RIIa domain-containing protein (CELE_F39H12.3) in Caenorhabditis elegans

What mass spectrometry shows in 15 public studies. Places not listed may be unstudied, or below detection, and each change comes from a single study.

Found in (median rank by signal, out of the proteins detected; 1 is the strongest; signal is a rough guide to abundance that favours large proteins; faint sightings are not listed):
  whole organism [no. 1500 of 4100 (6 studies, 1300 to 2800)]
  young adult [no. 2000 of 5200 (2 studies, 1900 to 2000)]
  whole animal [no. 2300 of 5200 (2 studies, 1500 to 3100)]
  whole body [no. 2300 of 5100 (4 studies, 2200 to 2500)]

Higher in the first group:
  day 5 vs day 1 of adulthood, wild type [whole adult C. elegans worms]: 1.5x (n=4)
  daf-2(e1370) vs wild type, both at day 15 of adulthood [whole adult C. elegans worms]: 2.8x (n=4)

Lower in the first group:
  day 15 vs day 1 of adulthood, wild type [whole adult C. elegans worms]: 2x (n=4)
  vhl-1(ok161) mutant vs wild type [young adult Caenorhabditis elegans worms]: 2.3x (n=3)

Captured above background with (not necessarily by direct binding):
  GCN-1 pull-down vs N2 control [GFP-Trap pull-downs from Caenorhabditis elegans]: quantified only in GCN-1 IP (n=3)